**Danio rerio Methionine--tRNA ligase, cytoplasmic (mars1)**

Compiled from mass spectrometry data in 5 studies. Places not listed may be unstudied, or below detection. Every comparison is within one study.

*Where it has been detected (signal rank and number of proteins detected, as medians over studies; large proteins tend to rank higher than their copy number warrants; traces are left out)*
• PAC2 cells — #280 of 6400 (1 study)
• sperm — #580 of 4700 (1 study)
• gastrointestinal tract — #500 of 1700 (1 study)
• larva — #1200 of 6000 (1 study)
• eye — #960 of 2700 (1 study)

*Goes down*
• zebrafish PAC2 embryonic cell line cultured cells | day 28 (late stationary phase) vs day 4 (early exponential phase) | 1.6x (n=3)